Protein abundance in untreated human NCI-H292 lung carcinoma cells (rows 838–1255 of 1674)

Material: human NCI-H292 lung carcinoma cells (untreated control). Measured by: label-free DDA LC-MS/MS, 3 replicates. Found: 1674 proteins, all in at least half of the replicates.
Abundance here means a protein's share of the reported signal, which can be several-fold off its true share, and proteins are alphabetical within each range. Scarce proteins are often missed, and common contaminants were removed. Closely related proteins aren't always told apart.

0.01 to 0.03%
- ABCD3 (ATP-binding cassette sub-family D member 3)
- ACAA1 (3-ketoacyl-CoA thiolase, peroxisomal)
- ACAD9 (Complex I assembly factor ACAD9, mitochondrial)
- ACSL3 (Fatty acid CoA ligase Acsl3)
- ACY1 (Aminoacylase-1)
- ADD1 (Alpha-adducin)
- ADK (Adenosine kinase)
- ALCAM (CD166 antigen)
- ANKFY1 (Rabankyrin-5)
- ANP32E (Acidic leucine-rich nuclear phosphoprotein 32 family member E)
- AP1G1 (AP-1 complex subunit gamma-1)
- AP2M1 (AP-2 complex subunit mu)
- AP3B1 (AP-3 complex subunit beta-1)
- ARFGEF1 (Brefeldin A-inhibited guanine nucleotide-exchange protein 1)
- ARFIP2 (Arfaptin-2)
- ARPC1B (Actin-related protein 2/3 complex subunit 1B)
- ARPC3 (Actin-related protein 2/3 complex subunit 3)
- ARPC5 (Actin-related protein 2/3 complex subunit 5)
- ARPC5L (Actin-related protein 2/3 complex subunit 5-like protein)
- ATAD1 (Outer mitochondrial transmembrane helix translocase)
- ATP6V1B2 (V-type proton ATPase subunit B, brain isoform)
- BAG1 (BAG family molecular chaperone regulator 1)
- BAG6 (Large proline-rich protein BAG6)
- BAX (Apoptosis regulator BAX)
- BCAM (Basal cell adhesion molecule)
- CASP1 (Caspase-1)
- CBX3 (Chromobox protein homolog 3)
- CD44 (CD44 antigen)
- CDK2 (Cyclin-dependent kinase 2)
- CHCHD3 (MICOS complex subunit MIC19)
- CHMP5 (Charged multivesicular body protein 5)
- CLPX (ATP-dependent clpX-like chaperone, mitochondrial)
- CMPK1 (UMP-CMP kinase)
- CNOT9 (CCR4-NOT transcription complex subunit 9)
- COPE (Coatomer subunit epsilon)
- COPS3 (COP9 signalosome complex subunit 3)
- CPT2 (Carnitine O-palmitoyltransferase 2, mitochondrial)
- CYB5R3 (NADH-cytochrome b5 reductase 3)
- CYFIP1 (Cytoplasmic FMR1-interacting protein 1)
- DCK (Deoxycytidine kinase)
- DCTN1 (Dynactin subunit 1)
- DCTPP1 (dCTP pyrophosphatase 1)
- DDRGK1 (DDRGK domain-containing protein 1)
- DIS3 (Exosome complex exonuclease RRP44)
- DNAAF5 (Dynein axonemal assembly factor 5)
- DNPEP (Aspartyl aminopeptidase)
- DNPH1 (5-hydroxymethyl-dUMP N-hydrolase)
- DRG1 (Developmentally-regulated GTP-binding protein 1)
- DSTN (Destrin)
- DYNC1I2 (Cytoplasmic dynein 1 intermediate chain 2)
- DYNLRB1 (Dynein light chain roadblock-type 1)
- ECPAS (Proteasome adapter and scaffold protein ECM29)
- EEA1 (Early endosome antigen 1)
- EIF3G (Eukaryotic translation initiation factor 3 subunit G)
- EIF3I (Eukaryotic translation initiation factor 3 subunit I)
- EIF4E (Eukaryotic translation initiation factor 4E)
- EIF5 (Eukaryotic translation initiation factor 5)
- ELAC2 (Zinc phosphodiesterase ELAC protein 2)
- EMC2 (ER membrane protein complex subunit 2)
- EVPL (Envoplakin)
- EWSR1 (RNA-binding protein EWS)
- EXOC4 (Exocyst complex component 4)
- FABP5 (Fatty acid-binding protein 5)
- FAM120A (Constitutive coactivator of PPAR-gamma-like protein 1)
- FAM98B (Protein FAM98B)
- FARSB (Phenylalanine--tRNA ligase beta subunit)
- FDXR (NADPH:adrenodoxin oxidoreductase, mitochondrial)
- FIS1 (Mitochondrial fission 1 protein)
- FKBP3 (Peptidyl-prolyl cis-trans isomerase FKBP3)
- GALNT2 (Polypeptide N-acetylgalactosaminyltransferase 2)
- GCLM (Glutamate--cysteine ligase regulatory subunit)
- GET3 (ATPase GET3)
- GGCT (Gamma-glutamylcyclotransferase)
- GLDC (Glycine dehydrogenase (decarboxylating), mitochondrial)
- GLG1 (Golgi apparatus protein 1)
- GLS (Glutaminase kidney isoform, mitochondrial)
- GNAI3 (Guanine nucleotide-binding protein G(i) subunit alpha-3)
- GNG12 (Guanine nucleotide-binding protein G(I)/G(S)/G(O) subunit gamma-12)
- GORASP2 (Golgi reassembly-stacking protein 2)
- GPD1L (Glycerol-3-phosphate dehydrogenase 1-like protein)
- GPS1 (COP9 signalosome complex subunit 1)
- GRHPR (Glyoxylate reductase/hydroxypyruvate reductase)
- HAT1 (Histone acetyltransferase type B catalytic subunit)
- HEBP2 (Heme-binding protein 2)
- HMGB2 (High mobility group protein B2)
- HNRNPA0 (Heterogeneous nuclear ribonucleoprotein A0)
- HNRNPH3 (Heterogeneous nuclear ribonucleoprotein H3)
- HNRNPR (Heterogeneous nuclear ribonucleoprotein R)
- HSPB8 (Heat shock protein beta-8)
- IDE (Insulin-degrading enzyme)
- JPT1 (Jupiter microtubule associated homolog 1)
- KHDRBS1 (KH domain-containing, RNA-binding, signal transduction-associated protein 1)
- KPNA4 (Importin subunit alpha-3)
- KPNA6 (Importin subunit alpha-7)
- LACTB2 (Endoribonuclease LACTB2)
- LARP1 (La-related protein 1)
- LIN7C (Protein lin-7 homolog C)
- LMAN1 (Protein ERGIC-53)
- LRBA (Lipopolysaccharide-responsive and beige-like anchor protein)
- LRRFIP1 (Leucine-rich repeat flightless-interacting protein 1)
- MBOAT7 (Membrane-bound acylglycerophosphatidylinositol O-acyltransferase MBOAT7)
- MCCC2 (Methylcrotonoyl-CoA carboxylase beta chain, mitochondrial)
- MCM4 (DNA replication licensing factor MCM4)
- MCM6 (DNA replication licensing factor MCM6)
- MRE11 (Double-strand break repair protein MRE11)
- MRPL11 (Large ribosomal subunit protein uL11m)
- MRPL37 (Large ribosomal subunit protein mL37)
- MRPL49 (Large ribosomal subunit protein mL49)
- MRPL50 (Large ribosomal subunit protein mL50)
- MRPS18B (Small ribosomal subunit protein mS40)
- MTA2 (Metastasis-associated protein MTA2)
- MYH14 (Myosin-14)
- NAA15 (N-alpha-acetyltransferase 15, NatA auxiliary subunit)
- NCAPG (Condensin complex subunit 3)
- NDUFA13 (NADH dehydrogenase [ubiquinone] 1 alpha subcomplex subunit 13)
- NDUFA5 (NADH dehydrogenase [ubiquinone] 1 alpha subcomplex subunit 5)
- NDUFV2 (NADH dehydrogenase [ubiquinone] flavoprotein 2, mitochondrial)
- NEDD8 (Ubiquitin-like protein NEDD8)
- NIBAN1 (Protein Niban 1)
- NMT1 (Glycylpeptide N-tetradecanoyltransferase 1)
- NQO1 (NAD(P)H dehydrogenase [quinone] 1)
- NSDHL (Sterol-4-alpha-carboxylate 3-dehydrogenase, decarboxylating)
- NT5C2 (Cytosolic purine 5'-nucleotidase)
- NUCB1 (Nucleobindin-1)
- NUDCD2 (NudC domain-containing protein 2)
- NUP107 (Nuclear pore complex protein Nup107)
- NUP35 (Nucleoporin NUP35)
- NUP85 (Nuclear pore complex protein Nup85)
- NXN (Nucleoredoxin)
- OCIAD1 (OCIA domain-containing protein 1)
- OSBP (Oxysterol-binding protein 1)
- PAFAH1B1 (Platelet-activating factor acetylhydrolase IB subunit beta)
- PALLD (Palladin)
- PARVA (Alpha-parvin)
- PCYOX1 (Prenylcysteine oxidase 1)
- PFAS (Phosphoribosylformylglycinamidine synthase)
- PGLS (6-phosphogluconolactonase)
- PLCB3 (1-phosphatidylinositol 4,5-bisphosphate phosphodiesterase beta-3)
- PLS1 (Plastin-1)
- POGLUT3 (Protein O-glucosyltransferase 3)
- PPP4C (Serine/threonine-protein phosphatase 4 catalytic subunit)
- PPP6R3 (Serine/threonine-protein phosphatase 6 regulatory subunit 3)
- PRPS1 (Ribose-phosphate pyrophosphokinase 1)
- PRPSAP1 (Phosphoribosyl pyrophosphate synthase-associated protein 1)
- PSMB8 (Proteasome subunit beta type-8)
- PSMB9 (Proteasome subunit beta type-9)
- PSMC4 (26S proteasome regulatory subunit 6B)
- PSMD12 (26S proteasome non-ATPase regulatory subunit 12)
- PSMD5 (26S proteasome non-ATPase regulatory subunit 5)
- PSPC1 (Paraspeckle component 1)
- PTCD3 (Small ribosomal subunit protein mS39)
- PTGES2 (Prostaglandin E synthase 2)
- PTGR1 (Prostaglandin reductase 1)
- PTPA (Serine/threonine-protein phosphatase 2A activator)
- PURB (Transcriptional regulator protein Pur-beta)
- PXN (Paxillin)
- PYGB (Glycogen phosphorylase, brain form)
- RAB21 (Ras-related protein Rab-21)
- RAD50 (DNA repair protein RAD50)
- RANBP3 (Ran-binding protein 3)
- RBBP4 (Histone-binding protein RBBP4)
- RBM39 (RNA-binding protein 39)
- RBM4 (RNA-binding protein 4)
- RDX (Radixin)
- RHOA (Transforming protein RhoA)
- RHOG (Rho-related GTP-binding protein RhoG)
- RIC8A (Chaperone Ric-8A)
- RPL34 (Large ribosomal subunit protein eL34)
- RPRD1B (Regulation of nuclear pre-mRNA domain-containing protein 1B)
- RTRAF (RNA transcription, translation and transport factor protein)
- S100A2 (Protein S100-A2)
- SAMD9 (Sterile alpha motif domain-containing protein 9)
- SAMHD1 (Deoxynucleoside triphosphate triphosphohydrolase SAMHD1)
- SARS1 (Serine--tRNA ligase, cytoplasmic)
- SCCPDH (Saccharopine dehydrogenase-like oxidoreductase)
- SCPEP1 (Retinoid-inducible serine carboxypeptidase)
- SEC23A (Protein transport protein Sec23A)
- SERPINB1 (Leukocyte elastase inhibitor)
- SLC25A13 (Electrogenic aspartate/glutamate antiporter SLC25A13, mitochondrial)
- SMC4 (Structural maintenance of chromosomes protein 4)
- SNRPB/SNRPN (Small nuclear ribonucleoprotein-associated proteins B and B')
- SNRPGP15/SNRPG (Putative small nuclear ribonucleoprotein G-like protein 15)
- SOD2 (Superoxide dismutase [Mn], mitochondrial)
- SRPRB (Signal recognition particle receptor subunit beta)
- SRSF3 (Serine/arginine-rich splicing factor 3)
- SRSF6 (Serine/arginine-rich splicing factor 6)
- SSBP1 (Single-stranded DNA-binding protein, mitochondrial)
- STAU1 (Double-stranded RNA-binding protein Staufen homolog 1)
- STXBP2 (Syntaxin-binding protein 2)
- SUMF2 (Inactive C-alpha-formylglycine-generating enzyme 2)
- SUMO1 (Small ubiquitin-related modifier 1)
- TAX1BP3 (Tax1-binding protein 3)
- TBCA (Tubulin-specific chaperone A)
- TBRG4 (FAST kinase domain-containing protein 4)
- TIMM44 (Mitochondrial import inner membrane translocase subunit TIM44)
- TM9SF4 (Transmembrane 9 superfamily member 4)
- TMEM33 (Transmembrane protein 33)
- TNS3 (Tensin-3)
- TPD52 (Tumor protein D52)
- TPM1 (Tropomyosin alpha-1 chain)
- TRIP13 (Pachytene checkpoint protein 2 homolog)
- TRMT112 (Multifunctional methyltransferase subunit TRM112-like protein)
- TSEN34 (tRNA-splicing endonuclease subunit Sen34)
- TSR1 (Pre-rRNA-processing protein TSR1 homolog)
- TWF1 (Twinfilin-1)
- TXNL1 (Thioredoxin-like protein 1)
- UBE2M (NEDD8-conjugating enzyme Ubc12)
- UCHL3 (Ubiquitin carboxyl-terminal hydrolase isozyme L3)
- UMPS (Uridine 5'-monophosphate synthase)
- UNC45A (Protein unc-45 homolog A)
- VDAC3 (Non-selective voltage-gated ion channel VDAC3)
- XPO5 (Exportin-5)
- YAP1 (Transcriptional coactivator YAP1)
- YARS1 (Tyrosine--tRNA ligase, cytoplasmic)
- YBX3 (Y-box-binding protein 3)
- ZC3H4 (Zinc finger CCCH domain-containing protein 4)

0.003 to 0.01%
- ABCF2 (ATP-binding cassette sub-family F member 2)
- ACACA (Acetyl-CoA carboxylase 1)
- ACO1 (Cytoplasmic aconitate hydratase)
- ACOX1 (Peroxisomal acyl-coenzyme A oxidase 1)
- ACTL6A (Actin-like protein 6A)
- ADAR (Double-stranded RNA-specific adenosine deaminase)
- ALDH1B1 (Aldehyde dehydrogenase X, mitochondrial)
- AP1B1 (AP-1 complex subunit beta-1)
- APMAP (Adipocyte plasma membrane-associated protein)
- ARF6 (ADP-ribosylation factor 6)
- ARFIP1 (Arfaptin-1)
- ASS1 (Argininosuccinate synthase)
- ATL3 (Atlastin-3)
- BCAP31 (B-cell receptor-associated protein 31)
- BCCIP (BRCA2 and CDKN1A-interacting protein)
- BDH2 (Dehydrogenase/reductase SDR family member 6)
- BPNT1 (3'(2'),5'-bisphosphate nucleotidase 1)
- BZW2 (eIF5-mimic protein 1)
- CALD1 (Caldesmon)
- CARS1 (Cysteine--tRNA ligase, cytoplasmic)
- CCAR1 (Cell division cycle and apoptosis regulator protein 1)
- CDK5RAP3 (CDK5 regulatory subunit-associated protein 3)
- CLPP (ATP-dependent Clp protease proteolytic subunit, mitochondrial)
- CMBL (Carboxymethylenebutenolidase homolog)
- CNPY2 (Protein canopy homolog 2)
- COLGALT1 (Procollagen galactosyltransferase 1)
- COMT (Catechol O-methyltransferase)
- CORO1B (Coronin-1B)
- COX6C (Cytochrome c oxidase subunit 6C)
- CRK (Adapter molecule crk)
- CSNK2B (Casein kinase II subunit beta)
- CSTF3 (Cleavage stimulation factor subunit 3)
- CTSB (Cathepsin B)
- DBI (Acyl-CoA-binding protein)
- DDT (D-dopachrome decarboxylase)
- DDX19A (ATP-dependent RNA helicase DDX19A)
- DDX42 (ATP-dependent RNA helicase DDX42)
- DHCR7 (7-dehydrocholesterol reductase)
- DNM2 (Dynamin-2)
- DPP7 (Dipeptidyl peptidase 2)
- DTYMK (Thymidylate kinase)
- ECHDC1 (Ethylmalonyl-CoA decarboxylase)
- EIF2A (Eukaryotic translation initiation factor 2A)
- EIF3M (Eukaryotic translation initiation factor 3 subunit M)
- EIF4A2 (Eukaryotic initiation factor 4A-II)
- EIF5B (Eukaryotic translation initiation factor 5B)
- ENDOD1 (Endonuclease domain-containing 1 protein)
- EXOSC6 (Exosome complex component MTR3)
- F11R (Junctional adhesion molecule A)
- FBLIM1 (Filamin-binding LIM protein 1)
- FDPS (Farnesyl pyrophosphate synthase)
- FERMT2 (Fermitin family homolog 2)
- FXR1 (RNA-binding protein FXR1)
- GFM1 (Elongation factor G, mitochondrial)
- GFUS (GDP-L-fucose synthase)
- GIPC1 (PDZ domain-containing protein GIPC1)
- GNB1 (Guanine nucleotide-binding protein G(I)/G(S)/G(T) subunit beta-1)
- GNS (N-acetylglucosamine-6-sulfatase)
- GRPEL1 (GrpE protein homolog 1, mitochondrial)
- GSDMD (Gasdermin-D)
- GSPT1 (Eukaryotic peptide chain release factor GTP-binding subunit ERF3A)
- GSS (Glutathione synthetase)
- HACD3 (Very-long-chain (3R)-3-hydroxyacyl-CoA dehydratase 3)
- HCCS (Holocytochrome c-type synthase)
- HEXB (Beta-hexosaminidase subunit beta)
- HK2 (Hexokinase-2)
- HNRNPH2 (Heterogeneous nuclear ribonucleoprotein H2)
- IAH1 (Isoamyl acetate-hydrolyzing esterase 1 homolog)
- ILK (Scaffold protein ILK)
- ILVBL (2-hydroxyacyl-CoA lyase 2)
- KPNA3 (Importin subunit alpha-4)
- KTN1 (Kinectin)
- LMNB2 (Lamin-B2)
- LMO7 (LIM domain only protein 7)
- LPP (Lipoma-preferred partner)
- LYPLA1 (Acyl-protein thioesterase 1)
- MAP2K1 (Dual specificity mitogen-activated protein kinase kinase 1)
- MESD (LRP chaperone MESD)
- MLEC (Malectin)
- MMS19 (MMS19 nucleotide excision repair protein homolog)
- MRPL23 (Large ribosomal subunit protein uL23m)
- MRPL38 (Large ribosomal subunit protein mL38)
- MRPL53 (Large ribosomal subunit protein mL53)
- MRPL58 (Large ribosomal subunit protein mL62)
- MRPS14 (Small ribosomal subunit protein uS14m)
- MRPS5 (Small ribosomal subunit protein uS5m)
- MRPS9 (Small ribosomal subunit protein uS9m)
- MSH2 (DNA mismatch repair protein Msh2)
- MTREX (Exosome RNA helicase MTR4)
- MYH10 (Myosin-10)
- MYO1B (Unconventional myosin-Ib)
- NAE1 (NEDD8-activating enzyme E1 regulatory subunit)
- NAXE (NAD(P)H-hydrate epimerase)
- NCBP1 (Nuclear cap-binding protein subunit 1)
- NCKAP1 (Nck-associated protein 1)
- NDRG1 (Protein NDRG1)
- NDUFA10 (NADH dehydrogenase [ubiquinone] 1 alpha subcomplex subunit 10, mitochondrial)
- NDUFA9 (NADH dehydrogenase [ubiquinone] 1 alpha subcomplex subunit 9, mitochondrial)
- NDUFB10 (NADH dehydrogenase [ubiquinone] 1 beta subcomplex subunit 10)
- NDUFB4 (NADH dehydrogenase [ubiquinone] 1 beta subcomplex subunit 4)
- NDUFS5 (NADH dehydrogenase [ubiquinone] iron-sulfur protein 5)
- NDUFS6 (NADH dehydrogenase [ubiquinone] iron-sulfur protein 6, mitochondrial)
- NDUFV1 (NADH dehydrogenase [ubiquinone] flavoprotein 1, mitochondrial)
- NHERF1 (Na(+)/H(+) exchange regulatory cofactor NHE-RF1)
- NOMO3/NOMO1/NOMO2 (BOS complex subunit NOMO3)
- NRAS (GTPase NRas)
- NT5E (5'-nucleotidase)
- NUP133 (Nuclear pore complex protein Nup133)
- NUP62 (Nuclear pore glycoprotein p62)
- NUP98 (Nuclear pore complex protein Nup98-Nup96)
- OGFR (Opioid growth factor receptor)
- OXSR1 (Serine/threonine-protein kinase OSR1)
- PAFAH1B3 (Platelet-activating factor acetylhydrolase IB subunit alpha1)
- PAIP1 (Polyadenylate-binding protein-interacting protein 1)
- PAPSS1 (Bifunctional 3'-phosphoadenosine 5'-phosphosulfate synthase 1)
- PAWR (PRKC apoptosis WT1 regulator protein)
- PCK2 (Phosphoenolpyruvate carboxykinase [GTP], mitochondrial)
- PCYT1A (Choline-phosphate cytidylyltransferase A)
- PEPD (Xaa-Pro dipeptidase)
- PFDN1 (Prefoldin subunit 1)
- PFKL (ATP-dependent 6-phosphofructokinase, liver type)
- PFKM (ATP-dependent 6-phosphofructokinase, muscle type)
- PGP (Glycerol-3-phosphate phosphatase)
- PGRMC1 (Membrane-associated progesterone receptor component 1)
- PICALM (Phosphatidylinositol-binding clathrin assembly protein)
- PLOD3 (Multifunctional procollagen lysine hydroxylase and glycosyltransferase LH3)
- PNPT1 (Polyribonucleotide nucleotidyltransferase 1, mitochondrial)
- POR (NADPH--cytochrome P450 reductase)
- PPP1R7 (Protein phosphatase 1 regulatory subunit 7)
- PPP3CA (Protein phosphatase 3 catalytic subunit alpha)
- PPP4R1 (Serine/threonine-protein phosphatase 4 regulatory subunit 1)
- PPP5C (Serine/threonine-protein phosphatase 5)
- PPP6C (Serine/threonine-protein phosphatase 6 catalytic subunit)
- PRKAR1A (cAMP-dependent protein kinase type I-alpha regulatory subunit)
- PRMT5 (Protein arginine N-methyltransferase 5)
- PRPF4 (U4/U6 small nuclear ribonucleoprotein Prp4)
- PSMD8 (26S proteasome non-ATPase regulatory subunit 8)
- PTP4A1 (Protein tyrosine phosphatase type IVA 1)
- PTPN1 (Tyrosine-protein phosphatase non-receptor type 1)
- PYCARD (Apoptosis-associated speck-like protein containing a CARD)
- PYM1 (Partner of Y14 and mago)
- RAB35 (Ras-related protein Rab-35)
- RAE1 (mRNA export factor RAE1)
- RANGAP1 (Ran GTPase-activating protein 1)
- RAP2B (Ras-related protein Rap-2b)
- RELA (Transcription factor p65)
- RFC2 (Replication factor C subunit 2)
- RPA3 (Replication protein A 14 kDa subunit)
- RPL37A (Large ribosomal subunit protein eL43)
- RPS27 (Small ribosomal subunit protein eS27)
- RRAS2 (Ras-related protein R-Ras2)
- S100A14 (Protein S100-A14)
- SART3 (Spliceosome associated factor 3, U4/U6 recycling protein)
- SCYL1 (N-terminal kinase-like protein)
- SEC13 (Protein SEC13 homolog)
- SEC24C (Protein transport protein Sec24C)
- SEH1L (Nucleoporin SEH1)
- SF3A1 (Splicing factor 3A subunit 1)
- SHMT1 (Serine hydroxymethyltransferase, cytosolic)
- SHTN1 (Shootin-1)
- SLC25A24 (Mitochondrial adenyl nucleotide antiporter SLC25A24)
- SMC3 (Structural maintenance of chromosomes protein 3)
- SNU13 (NHP2-like protein 1)
- SNX1 (Sorting nexin-1)
- SNX2 (Sorting nexin-2)
- SPTLC1 (Serine palmitoyltransferase 1)
- SRP68 (Signal recognition particle subunit SRP68)
- SRPRA (Signal recognition particle receptor subunit alpha)
- SRSF7 (Serine/arginine-rich splicing factor 7)
- SSH3 (Protein phosphatase Slingshot homolog 3)
- STAT2 (Signal transducer and activator of transcription 2)
- STK39 (STE20/SPS1-related proline-alanine-rich protein kinase)
- STT3A (Dolichyl-diphosphooligosaccharide--protein glycosyltransferase subunit STT3A)
- SUPT5H (Transcription elongation factor SPT5)
- TBC1D2 (TBC1 domain family member 2A)
- THEM6 (Protein THEM6)
- THOP1 (Thimet oligopeptidase)
- TIAL1 (Nucleolysin TIAR)
- TIGAR (Fructose-2,6-bisphosphatase TIGAR)
- TJP2 (Tight junction protein 2)
- TMED7 (Transmembrane emp24 domain-containing protein 7)
- TMOD3 (Tropomodulin-3)
- TMSB4X (Thymosin beta-4)
- TNPO3 (Transportin-3)
- TOMM22 (Mitochondrial import receptor subunit TOM22 homolog)
- TOMM40 (Mitochondrial import receptor subunit TOM40 homolog)
- TP53I3 (Quinone oxidoreductase PIG3)
- TPP1 (Tripeptidyl-peptidase 1)
- TRIP10 (Cdc42-interacting protein 4)
- TRIP12 (E3 ubiquitin-protein ligase TRIP12)
- TRMT1L (tRNA (guanine(27)-N(2))-dimethyltransferase)
- TSN (Translin)
- TTLL12 (Tubulin--tyrosine ligase-like protein 12)
- UBA3 (NEDD8-activating enzyme E1 catalytic subunit)
- UBE2I (SUMO-conjugating enzyme UBC9)
- UBE2L3 (Ubiquitin-conjugating enzyme E2 L3)
- UNC13D (Protein unc-13 homolog D)
- VASP (Vasodilator-stimulated phosphoprotein)
- XPOT (Exportin-T)
- XRN2 (5'-3' exoribonuclease 2)
- ZC3HAV1 (Zinc finger CCCH-type antiviral protein 1)
- ZMPSTE24 (CAAX prenyl protease 1 homolog)